Title: Q08307, Polyphenol oxidase E, chloroplastic, Solanum lycopersicum

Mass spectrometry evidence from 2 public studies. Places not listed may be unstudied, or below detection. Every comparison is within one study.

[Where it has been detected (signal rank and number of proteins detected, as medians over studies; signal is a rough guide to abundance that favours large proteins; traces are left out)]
leaf  #50 of 2100 (1 study)
xylem sap  #140 of 340 (1 study)
xylem sap (Solanum lycopersicum with Fusarium oxysporum)  #180 of 360 (1 study)